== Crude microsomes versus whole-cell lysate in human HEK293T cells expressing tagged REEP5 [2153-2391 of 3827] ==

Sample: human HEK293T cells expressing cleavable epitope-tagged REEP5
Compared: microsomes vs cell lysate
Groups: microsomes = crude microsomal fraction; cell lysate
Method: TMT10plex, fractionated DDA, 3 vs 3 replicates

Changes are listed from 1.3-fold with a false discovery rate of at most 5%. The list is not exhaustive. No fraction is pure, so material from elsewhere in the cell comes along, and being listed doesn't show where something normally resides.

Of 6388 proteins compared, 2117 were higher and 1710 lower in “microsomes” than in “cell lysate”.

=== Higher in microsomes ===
gene	protein id	protein	fold change	same direction in
EPHA7	Q15375	Ephrin type-A receptor 7	2.1×	3/3
NID1	P14543	Nidogen-1	2.1×	3/3
CYP20A1	Q6UW02	Cytochrome P450 20A1	2.1×	3/3
VPS45	Q9NRW7	Vacuolar protein sorting-associated protein 45	2.1×	3/3
MECP2	P51608	Methyl-CpG-binding protein 2	2.1×	3/3
NFE2L1	Q14494	Endoplasmic reticulum membrane sensor NFE2L1	2.1×	3/3
SEC61A2	Q9H9S3	Protein transport protein Sec61 subunit alpha isoform 2	2.1×	3/3
TYRO3	Q06418	Tyrosine-protein kinase receptor TYRO3	2.1×	3/3
HELZ2	Q9BYK8	3'-5' exoribonuclease HELZ2	2.1×	3/3
RALB	P11234	Ras-related protein Ral-B	2.1×	3/3
SLC9A7	Q96T83	Sodium/hydrogen exchanger 7	2.1×	3/3
TEX264	Q9Y6I9	Testis-expressed protein 264	2.1×	3/3
RAP2B	P61225	Ras-related protein Rap-2b	2.1×	3/3
PLOD1	Q02809	Procollagen-lysine,2-oxoglutarate 5-dioxygenase 1	2.1×	3/3
CYB5B	O43169	Cytochrome b5 type B	2.1×	3/3
RELL1	Q8IUW5	RELT-like protein 1	2.1×	3/3
DNAJC9	Q8WXX5	DnaJ homolog subfamily C member 9	2.1×	3/3
STX4	Q12846	Syntaxin-4	2.1×	3/3
ZNF773	Q6PK81	Zinc finger protein 773	2.1×	3/3
CLCN6	P51797	H(+)/Cl(-) exchange transporter 6	2.1×	3/3
BNIP1	Q12981	Vesicle transport protein SEC20	2.1×	3/3
PTGFRN	Q9P2B2	Prostaglandin F2 receptor negative regulator	2.1×	3/3
GANAB	Q14697	Neutral alpha-glucosidase AB	2.1×	3/3
FOXRED2	Q8IWF2	FAD-dependent oxidoreductase domain-containing protein 2	2.1×	3/3
EMILIN2	Q9BXX0	EMILIN-2	2×	3/3
NAT10	Q9H0A0	RNA cytidine acetyltransferase	2×	3/3
PHTF2	Q8N3S3	Protein PHTF2	2×	3/3
YIF1A	O95070	Protein YIF1A	2×	3/3
DNAJB11	Q9UBS4	DnaJ homolog subfamily B member 11	2×	3/3
ITPRID2	P28290	Protein ITPRID2	2×	3/3
CEP78	Q5JTW2	Centrosomal protein of 78 kDa	2×	3/3
AUP1	Q9Y679	Lipid droplet-regulating VLDL assembly factor AUP1	2×	3/3
UBE4A	Q14139	Ubiquitin conjugation factor E4 A	2×	3/3
SDF2L1	Q9HCN8	Stromal cell-derived factor 2-like protein 1	2×	3/3
AIMP2	Q13155	Aminoacyl tRNA synthase complex-interacting multifunctional protein 2	2×	3/3
UGGT2	Q9NYU1	UDP-glucose:glycoprotein glucosyltransferase 2	2×	3/3
ABCD4	O14678	Lysosomal cobalamin transporter ABCD4	2×	3/3
MRPL20	Q9BYC9	Large ribosomal subunit protein bL20m	2×	3/3
TRPM7	Q96QT4	Transient receptor potential cation channel subfamily M member 7	2×	3/3
BUD13	Q9BRD0	BUD13 homolog	2×	3/3
ZNF516	Q92618	Zinc finger protein 516	2×	3/3
SEC61A1	P61619	Protein transport protein Sec61 subunit alpha isoform 1	2×	3/3
OS9	Q13438	Protein OS-9	2×	3/3
CDON	Q4KMG0	Cell adhesion molecule-related/down-regulated by oncogenes	2×	3/3
FKBP9	O95302	Peptidyl-prolyl cis-trans isomerase FKBP9	2×	3/3
GLG1	Q92896	Golgi apparatus protein 1	2×	3/3
SYAP1	Q96A49	Synapse-associated protein 1	2×	3/3
PGRMC2	O15173	Membrane-associated progesterone receptor component 2	2×	3/3
ACVR1B	P36896	Activin receptor type-1B	2×	3/3
BMPR1A	P36894	Bone morphogenetic protein receptor type-1A	2×	3/3
PIGT	Q969N2	GPI-anchor transamidase component PIGT	2×	3/3
NBR1	Q14596	Next to BRCA1 gene 1 protein	2×	3/3
HSP90B1	P14625	Endoplasmin	2×	3/3
FSAF1	Q8NDD1	40S small subunit processome assembly factor 1	2×	3/3
IMP3	Q9NV31	U3 small nucleolar ribonucleoprotein protein IMP3	2×	3/3
LEMD2	Q8NC56	LEM domain-containing protein 2	2×	3/3
RNF130	Q86XS8	E3 ubiquitin-protein ligase RNF130	2×	3/3
SDC2	P34741	Syndecan-2	2×	3/3
ESYT2	A0FGR8	Extended synaptotagmin-2	2×	3/3
MAN2A2	P49641	Alpha-mannosidase 2x	2×	3/3
GNB1	P62873	Guanine nucleotide-binding protein G(I)/G(S)/G(T) subunit beta-1	2×	3/3
LRPAP1	P30533	Alpha-2-macroglobulin receptor-associated protein	2×	3/3
MYO1B	O43795	Unconventional myosin-Ib	2×	3/3
TMEM30A	Q9NV96	Cell cycle control protein 50A	2×	3/3
ADGRL2	O95490	Adhesion G protein-coupled receptor L2	2×	3/3
POP1	Q99575	Ribonucleases P/MRP protein subunit POP1	2×	3/3
LRP1B	Q9NZR2	Low-density lipoprotein receptor-related protein 1B	2×	3/3
IP6K1	Q92551	Inositol hexakisphosphate kinase 1	2×	3/3
LAMP2	P13473	Lysosome-associated membrane glycoprotein 2	2×	3/3
ERO1A	Q96HE7	ERO1-like protein alpha	2×	3/3
SEMA7A	O75326	Semaphorin-7A	2×	3/3
TAP2	Q03519	Antigen peptide transporter 2	2×	3/3
SUGP2	Q8IX01	SURP and G-patch domain-containing protein 2	2×	3/3
NOTCH3	Q9UM47	Neurogenic locus notch homolog protein 3	2×	3/3
HOXD13	P35453	Homeobox protein Hox-D13	2×	3/3
CLGN	O14967	Calmegin	2×	3/3
CNNM3	Q8NE01	Metal transporter CNNM3	2×	3/3
LIMD2	Q9BT23	LIM domain-containing protein 2	2×	3/3
HNRNPU	Q00839	Heterogeneous nuclear ribonucleoprotein U	2×	3/3
LAMA1	P25391	Laminin subunit alpha-1	2×	3/3
GPC2	Q8N158	Glypican-2	2×	3/3
ZC3H14	Q6PJT7	Zinc finger CCCH domain-containing protein 14	2×	3/3
LPGAT1	Q92604	Acyl-CoA:lysophosphatidylglycerol acyltransferase 1	2×	3/3
FADS2	O95864	Acyl-CoA 6-desaturase	2×	3/3
RUSF1	Q96GQ5	RUS family member 1	2×	3/3
ITGA6	P23229	Integrin alpha-6	2×	3/3
GALNT11	Q8NCW6	Polypeptide N-acetylgalactosaminyltransferase 11	2×	3/3
AREL1	O15033	Apoptosis-resistant E3 ubiquitin protein ligase 1	2×	3/3
TPCN1	Q9ULQ1	Two pore channel protein 1	2×	3/3
GSN	P06396	Gelsolin	2×	3/3
POMGNT2	Q8NAT1	Protein O-linked-mannose beta-1,4-N-acetylglucosaminyltransferase 2	2×	3/3
IGF2BP2	Q9Y6M1	Insulin-like growth factor 2 mRNA-binding protein 2	2×	3/3
SLC39A10	Q9ULF5	Zinc transporter ZIP10	2×	3/3
CENPQ	Q7L2Z9	Centromere protein Q	2×	3/3
DHRS4	Q9BTZ2	Dehydrogenase/reductase SDR family member 4	2×	3/3
HNRNPUL1	Q9BUJ2	Heterogeneous nuclear ribonucleoprotein U-like protein 1	2×	3/3
GPR107	Q5VW38	Protein GPR107	2×	3/3
PTPRJ	Q12913	Receptor-type tyrosine-protein phosphatase eta	2×	3/3
BMPR1B	O00238	Bone morphogenetic protein receptor type-1B	2×	3/3
QSOX2	Q6ZRP7	Sulfhydryl oxidase 2	2×	3/3
APP	P05067	Amyloid-beta precursor protein	2×	3/3
MYO18A	Q92614	Unconventional myosin-XVIIIa	2×	3/3
DNTTIP2	Q5QJE6	Deoxynucleotidyltransferase terminal-interacting protein 2	2×	3/3
ACOX3	O15254	Peroxisomal acyl-coenzyme A oxidase 3	2×	3/3
LSS	P48449	Lanosterol synthase	2×	3/3
HCN2	Q9UL51	Potassium/sodium hyperpolarization-activated cyclic nucleotide-gated channel 2	2×	3/3
CIRBP	Q14011	Cold-inducible RNA-binding protein	2×	3/3
LMTK2	Q8IWU2	Serine/threonine-protein kinase LMTK2	2×	3/3
STX7	O15400	Syntaxin-7	2×	3/3
GLYR1	Q49A26	Cytokine-like nuclear factor N-PAC	2×	3/3
GUCY1B1	Q02153	Guanylate cyclase soluble subunit beta-1	2×	3/3
EPHA3	P29320	Ephrin type-A receptor 3	2×	3/3
YJU2B	P13994	Probable splicing factor YJU2B	2×	3/3
FMNL2	Q96PY5	Formin-like protein 2	2×	3/3
TMOD1	P28289	Tropomodulin-1	2×	3/3
P3H2	Q8IVL5	Prolyl 3-hydroxylase 2	2×	3/3
CWC25	Q9NXE8	Pre-mRNA-splicing factor CWC25 homolog	2×	3/3
PLXNA1	Q9UIW2	Plexin-A1	2×	3/3
CYP2J2	P51589	Cytochrome P450 2J2	2×	3/3
ARFGAP1	Q8N6T3	ADP-ribosylation factor GTPase-activating protein 1	2×	3/3

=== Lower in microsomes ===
gene	accession	protein	fold change	same direction in
TARS1	P26639	Threonine--tRNA ligase 1, cytoplasmic	1.5×	3/3
GTF2I	P78347	General transcription factor II-I	1.5×	3/3
METTL13	Q8N6R0	eEF1A lysine and N-terminal methyltransferase	1.5×	3/3
AACS	Q86V21	Acetoacetyl-CoA synthetase	1.5×	3/3
OSBPL2	Q9H1P3	Oxysterol-binding protein-related protein 2	1.5×	3/3
CHAF1A	Q13111	Chromatin assembly factor 1 subunit A	1.5×	3/3
DIDO1	Q9BTC0	Death-inducer obliterator 1	1.5×	3/3
MAST3	O60307	Microtubule-associated serine/threonine-protein kinase 3	1.5×	3/3
MSN	P26038	Moesin	1.5×	3/3
NUDC	Q9Y266	Nuclear migration protein nudC	1.5×	3/3
GIGYF2	Q6Y7W6	GRB10-interacting GYF protein 2	1.5×	3/3
USP47	Q96K76	Ubiquitin carboxyl-terminal hydrolase 47	1.5×	3/3
PRMT7	Q9NVM4	Protein arginine N-methyltransferase 7	1.5×	3/3
HSCB	Q8IWL3	Iron-sulfur cluster co-chaperone protein HscB	1.5×	3/3
IMPACT	Q9P2X3	Protein IMPACT	1.5×	3/3
NAXE	Q8NCW5	NAD(P)H-hydrate epimerase	1.5×	3/3
LZTFL1	Q9NQ48	Leucine zipper transcription factor-like protein 1	1.5×	3/3
TERF2	Q15554	Telomeric repeat-binding factor 2	1.5×	3/3
AKR1B15	C9JRZ8	Aldo-keto reductase family 1 member B15	1.5×	3/3
FOXJ3	Q9UPW0	Forkhead box protein J3	1.5×	3/3
TAGLN2	P37802	Transgelin-2	1.5×	3/3
KIF11	P52732	Kinesin-like protein KIF11	1.5×	3/3
CDC123	O75794	Translation initiation factor eIF2 assembly protein	1.5×	3/3
DNMBP	Q6XZF7	Dynamin-binding protein	1.5×	3/3
NELFCD	Q8IXH7	Negative elongation factor C/D	1.5×	3/3
SFPQ	P23246	Splicing factor, proline- and glutamine-rich	1.5×	3/3
MAPRE1	Q15691	Microtubule-associated protein RP/EB family member 1	1.5×	3/3
UGDH	O60701	UDP-glucose 6-dehydrogenase	1.5×	3/3
PSME3	P61289	Proteasome activator complex subunit 3	1.5×	3/3
MCU	Q8NE86	Calcium uniporter protein, mitochondrial	1.5×	3/3
CCDC88A	Q3V6T2	Girdin	1.5×	3/3
MASTL	Q96GX5	Serine/threonine-protein kinase greatwall	1.5×	3/3
CHD1L	Q86WJ1	Chromodomain-helicase-DNA-binding protein 1-like	1.5×	3/3
MAST2	Q6P0Q8	Microtubule-associated serine/threonine-protein kinase 2	1.5×	3/3
CLASP2	O75122	CLIP-associating protein 2	1.5×	3/3
GCC2	Q8IWJ2	GRIP and coiled-coil domain-containing protein 2	1.5×	3/3
NECAP2	Q9NVZ3	Adaptin ear-binding coat-associated protein 2	1.5×	3/3
ASAP1	Q9ULH1	Arf-GAP with SH3 domain, ANK repeat and PH domain-containing protein 1	1.5×	3/3
RAB28	P51157	Ras-related protein Rab-28	1.5×	3/3
RABEP1	Q15276	Rab GTPase-binding effector protein 1	1.5×	3/3
ZUP1	Q96AP4	Zinc finger-containing ubiquitin peptidase 1	1.5×	3/3
METTL5	Q9NRN9	rRNA N(6)-adenosine-methyltransferase METTL5	1.5×	3/3
KIF5A	Q12840	Kinesin heavy chain isoform 5A	1.5×	3/3
DCK	P27707	Deoxycytidine kinase	1.5×	3/3
NMD3	Q96D46	60S ribosomal export protein NMD3	1.5×	3/3
FKBP4	Q02790	Peptidyl-prolyl cis-trans isomerase FKBP4	1.5×	3/3
NUDT16L1	Q9BRJ7	Tudor-interacting repair regulator protein	1.5×	3/3
VIRMA	Q69YN4	Protein virilizer homolog	1.5×	3/3
KDM3B	Q7LBC6	Lysine-specific demethylase 3B	1.5×	3/3
MTMR6	Q9Y217	Phosphatidylinositol-3,5-bisphosphate 3-phosphatase MTMR6	1.5×	3/3
NCOR1	O75376	Nuclear receptor corepressor 1	1.5×	3/3
RCOR3	Q9P2K3	REST corepressor 3	1.5×	3/3
CRK	P46108	Adapter molecule crk	1.5×	3/3
KDM5C	P41229	Lysine-specific demethylase 5C	1.5×	3/3
TKFC	Q3LXA3	Triokinase/FMN cyclase	1.5×	3/3
TALDO1	P37837	Transaldolase	1.5×	3/3
SNX1	Q13596	Sorting nexin-1	1.5×	3/3
SFN	P31947	14-3-3 protein sigma	1.5×	3/3
FGFR4	P22455	Fibroblast growth factor receptor 4	1.5×	3/3
THUMPD3	Q9BV44	tRNA (guanine(6)-N(2))-methyltransferase THUMP3	1.5×	3/3
RNASEH2A	O75792	Ribonuclease H2 subunit A	1.5×	3/3
PTCD1	O75127	Pentatricopeptide repeat-containing protein 1, mitochondrial	1.5×	3/3
BRSK2	Q8IWQ3	Serine/threonine-protein kinase BRSK2	1.5×	3/3
SRRM1	Q8IYB3	Serine/arginine repetitive matrix protein 1	1.5×	3/3
FAHD2A	Q96GK7	Oxaloacetate tautomerase FAHD2A, mitochondrial	1.5×	3/3
CDC34	P49427	Ubiquitin-conjugating enzyme E2 R1	1.5×	3/3
ARIH1	Q9Y4X5	E3 ubiquitin-protein ligase ARIH1	1.5×	3/3
ELF1	P32519	ETS-related transcription factor Elf-1	1.5×	3/3
EHBP1	Q8NDI1	EH domain-binding protein 1	1.5×	3/3
NCAPG	Q9BPX3	Condensin complex subunit 3	1.5×	3/3
DDX42	Q86XP3	ATP-dependent RNA helicase DDX42	1.5×	3/3
EIF4A2	Q14240	Eukaryotic initiation factor 4A-II	1.5×	3/3
ZGPAT	Q8N5A5	Zinc finger CCCH-type with G patch domain-containing protein	1.5×	3/3
YWHAH	Q04917	14-3-3 protein eta	1.5×	3/3
DUT	P33316	Deoxyuridine 5'-triphosphate nucleotidohydrolase, mitochondrial	1.5×	3/3
CTU1	Q7Z7A3	Cytoplasmic tRNA 2-thiolation protein 1	1.5×	3/3
ALDOA	P04075	Fructose-bisphosphate aldolase A	1.5×	3/3
KIFBP	Q96EK5	KIF-binding protein	1.5×	3/3
AP3B1	O00203	AP-3 complex subunit beta-1	1.5×	3/3
SMC2	O95347	Structural maintenance of chromosomes protein 2	1.5×	3/3
PUSL1	Q8N0Z8	tRNA pseudouridine synthase-like 1	1.5×	3/3
PRPF40A	O75400	Pre-mRNA-processing factor 40 homolog A	1.5×	3/3
TLN1	Q9Y490	Talin-1	1.5×	3/3
HPF1	Q9NWY4	Histone PARylation factor 1	1.5×	3/3
SCLT1	Q96NL6	Sodium channel and clathrin linker 1	1.5×	3/3
CASP6	P55212	Caspase-6	1.5×	3/3
IPO9	Q96P70	Importin-9	1.5×	3/3
CDK9	P50750	Cyclin-dependent kinase 9	1.5×	3/3
PM20D2	Q8IYS1	Xaa-Arg dipeptidase	1.5×	3/3
NUDCD3	Q8IVD9	NudC domain-containing protein 3	1.5×	3/3
IRGQ	Q8WZA9	Immunity-related GTPase family Q protein	1.5×	3/3
TRIP13	Q15645	Pachytene checkpoint protein 2 homolog	1.5×	3/3
UFD1	Q92890	Ubiquitin recognition factor in ER-associated degradation protein 1	1.5×	3/3
PSME3IP1	Q9GZU8	PSME3-interacting protein	1.5×	3/3
SCAF8	Q9UPN6	SR-related and CTD-associated factor 8	1.5×	3/3
KDM4B	O94953	Lysine-specific demethylase 4B	1.5×	3/3
FGFR3	P22607	Fibroblast growth factor receptor 3	1.5×	3/3
INPP4A	Q96PE3	Inositol polyphosphate-4-phosphatase type I A	1.5×	3/3
RALBP1	Q15311	RalA-binding protein 1	1.5×	3/3
ITPA	Q9BY32	Inosine triphosphate pyrophosphatase	1.5×	3/3
HK2	P52789	Hexokinase-2	1.5×	3/3
UHRF2	Q96PU4	E3 ubiquitin-protein ligase UHRF2	1.5×	3/3
RWDD2B	P57060	RWD domain-containing protein 2B	1.5×	3/3
DNM1L	O00429	Dynamin-1-like protein	1.5×	3/3
HAUS5	O94927	HAUS augmin-like complex subunit 5	1.5×	3/3
ZFYVE19	Q96K21	Abscission/NoCut checkpoint regulator	1.5×	3/3
SMCHD1	A6NHR9	Structural maintenance of chromosomes flexible hinge domain-containing protein 1	1.5×	3/3
PITPNA	Q00169	Phosphatidylinositol transfer protein alpha isoform	1.5×	3/3
CHORDC1	Q9UHD1	Cysteine and histidine-rich domain-containing protein 1	1.5×	3/3
FARSA	Q9Y285	Phenylalanine--tRNA ligase alpha subunit	1.5×	3/3
UBE2C	O00762	Ubiquitin-conjugating enzyme E2 C	1.5×	3/3
HCFC2	Q9Y5Z7	Host cell factor 2	1.5×	3/3
NFIA	Q12857	Nuclear factor 1 A-type	1.4×	3/3
MLYCD	O95822	Malonyl-CoA decarboxylase, mitochondrial	1.4×	3/3
FDPS	P14324	Farnesyl pyrophosphate synthase	1.4×	3/3
FOXO3	O43524	Forkhead box protein O3	1.4×	3/3
RPE	Q96AT9	Ribulose-phosphate 3-epimerase	1.4×	3/3
RDX	P35241	Radixin	1.4×	3/3
GSTP1	P09211	Glutathione S-transferase P	1.4×	3/3